## Arabidopsis thaliana At4g36530 – AT4G36530 protein [AT4G36530]

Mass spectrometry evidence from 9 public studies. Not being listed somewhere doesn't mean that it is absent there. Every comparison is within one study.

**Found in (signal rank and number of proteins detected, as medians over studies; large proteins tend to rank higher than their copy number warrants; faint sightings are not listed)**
• leaf	no. 1800 of 2900 (2 studies, 1700 to 1800)
• seedling	no. 2300 of 4500 (4 studies, 2200 to 3300)
• whole plant	no. 2700 of 4500 (2 studies, 2600 to 2900)

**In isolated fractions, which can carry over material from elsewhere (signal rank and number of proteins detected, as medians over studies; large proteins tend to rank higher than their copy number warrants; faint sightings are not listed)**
• shoot, thylakoids	no. 340 of 2600 (1 study)

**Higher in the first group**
• 24 h white light vs 0 h (etiolated) — whole seedlings of Arabidopsis thaliana Col-0 grown 3 days in the dark — 3.1× (n=3)
• 48 h white light vs 0 h (etiolated) — whole seedlings of Arabidopsis thaliana Col-0 grown 3 days in the dark — 5.1× (n=3)
• 96 h white light vs 0 h (etiolated) — whole seedlings of Arabidopsis thaliana Col-0 grown 3 days in the dark — 5.2× (n=3)